# Igsf1 – Immunoglobulin superfamily member 1 in Rattus norvegicus

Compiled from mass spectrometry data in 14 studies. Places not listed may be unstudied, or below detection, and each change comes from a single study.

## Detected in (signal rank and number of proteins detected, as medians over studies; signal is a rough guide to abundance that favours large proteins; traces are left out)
* cerebrospinal fluid: rank 78 of 730 (2 studies, 70 to 85)
* medial amygdala: rank 2100 of 4500 (1 study)
* left atrium: rank 2400 of 5600 (1 study)
* right atrium: rank 2700 of 5700 (1 study)
* frontal cortex: rank 3400 of 6700 (1 study)
* hippocampus: rank 3600 of 6800 (4 studies, 1900 to 4700)
* nucleus accumbens: rank 3600 of 5900 (2 studies, 2200 to 5100)
* spinal cord: rank 3900 of 5700 (2 studies, 3400 to 4400)

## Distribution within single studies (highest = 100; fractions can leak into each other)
* left atrium 100, right atrium 75, left ventricle 5, right ventricle 4

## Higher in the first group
* NHE6 knockout vs wild type — hippocampus of young (1.5-month-old) male rats — 1.6× (n=7)
* NHE6 knockout vs wild type — hippocampus of 8.5-month-old male rats — 1.7× (n=7)

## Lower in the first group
* Rbm20 knockout vs wild type — ventricular heart tissue of 3-week-old rats — 3.3× (n=8)

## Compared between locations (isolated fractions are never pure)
* left atrium vs left ventricle — heart tissue of rats — 19× higher (n=3)
* right atrium vs right ventricle — heart tissue of rats — 17× higher (n=3)